Lipids of activated human cord-blood CD4+ T cells (Th0 controls for Th1/Th2 cultures)

Naive CD4+ T cells from human umbilical cord blood were activated with anti-CD3 and anti-CD28 antibodies and cultured without polarizing cytokines. These Th0 cells were the reference cultures grown alongside cells pushed toward Th1 fate with IL-12 or Th2 fate with IL-4, and IL-2 was added to the cultures after two days. Lipids were extracted with a chloroform–methanol method and profiled by untargeted reversed-phase liquid chromatography–mass spectrometry in positive ion mode.

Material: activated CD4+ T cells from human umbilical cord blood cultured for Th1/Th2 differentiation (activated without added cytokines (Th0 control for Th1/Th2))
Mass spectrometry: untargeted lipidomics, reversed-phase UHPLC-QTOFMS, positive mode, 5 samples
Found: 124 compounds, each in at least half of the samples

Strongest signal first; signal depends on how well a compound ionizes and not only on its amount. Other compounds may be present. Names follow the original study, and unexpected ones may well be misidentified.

{"rank": 1, "compound": "SM 34:1;O2"}
{"rank": 2, "compound": "LPC 18:1"}
{"rank": 3, "compound": "CE 16:0"}
{"rank": 4, "compound": "PC 16:0/18:1"}
{"rank": 5, "compound": "SM 18:1;O2/24:0"}
{"rank": 6, "compound": "PC 16:0/16:0"}
{"rank": 7, "compound": "SM 18:0;O2/16:0"}
{"rank": 8, "compound": "SM 42:3;O2"}
{"rank": 9, "compound": "PC 34:2"}
{"rank": 10, "compound": "SM 40:1;O2"}
{"rank": 11, "compound": "LPC 16:0"}
{"rank": 12, "compound": "PE O-16:0/22:6 or PE P-18:0/20:5"}
{"rank": 13, "compound": "PC 36:2"}
{"rank": 14, "compound": "SM 32:1;O2"}
{"rank": 15, "compound": "SM 36:1;O2"}
{"rank": 16, "compound": "TG 18:1_18:1_18:1"}
{"rank": 17, "compound": "SM 16:1;O2/18:1 or SM 18:2;O2/16:0"}
{"rank": 18, "compound": "TG 16:0_18:1_18:1"}
{"rank": 19, "compound": "PC 32:1"}
{"rank": 20, "compound": "LPC 18:0"}
{"rank": 21, "compound": "PC 30:0"}
{"rank": 22, "compound": "TG 18:1_18:1_18:2"}
{"rank": 23, "compound": "PC 36:3"}
{"rank": 24, "compound": "TG 18:1_18:2_18:2"}
{"rank": 25, "compound": "TG 54:3"}
{"rank": 26, "compound": "PE 38:4"}
{"rank": 27, "compound": "PC 36:1"}
{"rank": 28, "compound": "TG 16:0_18:1_18:2"}
{"rank": 29, "compound": "TG 50:1"}
{"rank": 30, "compound": "SM 42:1;O2"}
{"rank": 31, "compound": "TG 16:0_16:0_16:0"}
{"rank": 32, "compound": "TG 18:0_18:0_18:0"}
{"rank": 33, "compound": "TG 52:2"}
{"rank": 34, "compound": "TG 50:0"}
{"rank": 35, "compound": "TG 54:4"}
{"rank": 36, "compound": "TG 14:0_18:1_18:1"}
{"rank": 37, "compound": "TG 52:0"}
{"rank": 38, "compound": "PE 16:0/18:1"}
{"rank": 39, "compound": "PC O-32:0"}
{"rank": 40, "compound": "TG 54:5"}
{"rank": 41, "compound": "TG 52:3"}
{"rank": 42, "compound": "TG 46:0"}
{"rank": 43, "compound": "PC 38:4"}
{"rank": 44, "compound": "PE O-38:5 or PE P-38:4"}
{"rank": 45, "compound": "TG 16:0_18:2_18:2"}
{"rank": 46, "compound": "Cer 18:1;O2/24:0"}
{"rank": 47, "compound": "PC 18:0/18:0"}
{"rank": 48, "compound": "TG 16:0_18:2_18:3"}
{"rank": 49, "compound": "TG 16:0_18:0_18:1"}
{"rank": 50, "compound": "TG 14:0_16:0_18:1"}
{"rank": 51, "compound": "TG 56:5"}
{"rank": 52, "compound": "TG 48:0"}
{"rank": 53, "compound": "CE 18:1"}
{"rank": 54, "compound": "SM 42:2;O2"}
{"rank": 55, "compound": "TG 18:2_18:2_18:2 or TG 18:1_18:2_18:3"}
{"rank": 56, "compound": "PC O-16:0/18:1"}
{"rank": 57, "compound": "TG 50:2"}
{"rank": 58, "compound": "PC 38:5"}
{"rank": 59, "compound": "PC 38:3"}
{"rank": 60, "compound": "PE 34:2"}
{"rank": 61, "compound": "PC 36:4"}
{"rank": 62, "compound": "CE 18:2"}
{"rank": 63, "compound": "PE 36:4"}
{"rank": 64, "compound": "PC 33:1"}
{"rank": 65, "compound": "TG 16:0_16:0_12:0"}
{"rank": 66, "compound": "TG 12:0_18:1_18:1 or TG 14:0_16:0_18:2"}
{"rank": 67, "compound": "PC 31:0"}
{"rank": 68, "compound": "TG 47:0"}
{"rank": 69, "compound": "TG 54:2"}
{"rank": 70, "compound": "TG 48:1"}
{"rank": 71, "compound": "TG 52:4"}
{"rank": 72, "compound": "TG 16:1_18:1_12:0"}
{"rank": 73, "compound": "TG 16:0_18:1_22:5 or TG 18:1_18:1_20:4"}
{"rank": 74, "compound": "TG 54:6"}
{"rank": 75, "compound": "TG 18:0_18:1_20:4"}
{"rank": 76, "compound": "TG 16:0_18:2_22:5"}
{"rank": 77, "compound": "TG 56:4"}
{"rank": 78, "compound": "TG 56:6"}
{"rank": 79, "compound": "TG 58:6"}
{"rank": 80, "compound": "PC 35:1"}
{"rank": 81, "compound": "PC 34:3"}
{"rank": 82, "compound": "PC O-34:3"}
{"rank": 83, "compound": "TG 54:1"}
{"rank": 84, "compound": "Cer 18:1;O2/24:1"}
{"rank": 85, "compound": "LPC O-16:0"}
{"rank": 86, "compound": "PC 38:2"}
{"rank": 87, "compound": "TG 49:0"}
{"rank": 88, "compound": "PC 33:0"}
{"rank": 89, "compound": "PC 32:2"}
{"rank": 90, "compound": "PC O-34:2"}
{"rank": 91, "compound": "Cer 18:1;O2/16:0"}
{"rank": 92, "compound": "TG 49:1"}
{"rank": 93, "compound": "TG 56:3"}
{"rank": 94, "compound": "TG 16:0_18:2_12:0"}
{"rank": 95, "compound": "TG 18:1_18:1_22:6"}
{"rank": 96, "compound": "TG 50:3"}
{"rank": 97, "compound": "PC 35:2"}
{"rank": 98, "compound": "PC O-32:1"}
{"rank": 99, "compound": "TG 48:3"}
{"rank": 100, "compound": "PC O-38:5"}
{"rank": 101, "compound": "TG 47:1"}
{"rank": 102, "compound": "TG 49:2"}
{"rank": 103, "compound": "PC O-36:4"}
{"rank": 104, "compound": "PC 38:6"}
{"rank": 105, "compound": "PC 38:1"}
{"rank": 106, "compound": "PC 40:5"}
{"rank": 107, "compound": "PC O-36:3"}
{"rank": 108, "compound": "TG 52:5"}
{"rank": 109, "compound": "TG 14:0_18:2_18:2"}
{"rank": 110, "compound": "PC P-18:0/18:1"}
{"rank": 111, "compound": "TG 56:2"}
{"rank": 112, "compound": "PC 36:5"}
{"rank": 113, "compound": "TG 51:1"}
{"rank": 114, "compound": "TG 53:2"}
{"rank": 115, "compound": "LacCer 18:1;O2/16:0"}
{"rank": 116, "compound": "PC 40:6"}
{"rank": 117, "compound": "TG 16:0_18:2_22:6"}
{"rank": 118, "compound": "TG 51:3"}
{"rank": 119, "compound": "TG 52:6"}
{"rank": 120, "compound": "TG 53:3"}
{"rank": 121, "compound": "TG 53:4"}
{"rank": 122, "compound": "TG 58:9"}
{"rank": 123, "compound": "TG 51:2"}
{"rank": 124, "compound": "TG O-52:2 or TG P-52:1"}

Sphingomyelin 34:1 gives the strongest signal, and many other sphingomyelins, phosphatidylcholines, lysophosphatidylcholines and a long series of triacylglycerols are detected. Signal strength in positive-mode electrospray differs greatly between lipid classes, so ranks across classes do not reflect relative amounts.